**rstB, Sensor protein RstB, Escherichia coli**

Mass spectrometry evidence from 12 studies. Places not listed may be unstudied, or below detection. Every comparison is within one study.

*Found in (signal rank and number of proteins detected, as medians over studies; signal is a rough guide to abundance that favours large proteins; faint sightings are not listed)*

• cultured cells; no. 1300 of 2400 (8 studies, middle half 1000 to 1700)
• cultured cells (Escherichia coli with Escherichia phage hildybeyeler); no. 1600 of 2400 (1 study)

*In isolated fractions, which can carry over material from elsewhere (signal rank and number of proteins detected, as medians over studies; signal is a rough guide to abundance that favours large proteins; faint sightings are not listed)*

• cultured cells, protein aggregates; no. 400 of 2400 (1 study)
• cultured cells, membrane vesicles, gradient fraction 4; no. 500 of 2000 (1 study)
• cultured cells, membrane vesicles, gradient fraction 3; no. 480 of 1600 (1 study)
• cultured cells, membrane vesicles, gradient fraction 5; no. 530 of 2000 (1 study)

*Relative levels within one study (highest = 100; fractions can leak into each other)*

• fractions of cultured cells: membrane vesicles, gradient fraction 4 100, membrane vesicles, gradient fraction 3 88, membrane vesicles, gradient fraction 5 87, membrane vesicles, gradient fraction 6 66, down to membrane vesicles 35

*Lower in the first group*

• uropathogenic Escherichia coli CFT073 cells grown in MOPS glucose minimal medium | aerobic vs anaerobic growth, wild type | 1.9× (n=3)
• Escherichia coli ATCC 25922 grown to early stationary phase in Mueller-Hinton broth | nitroxoline-resistant mutant M7 vs wild type | 1.6× (n=4)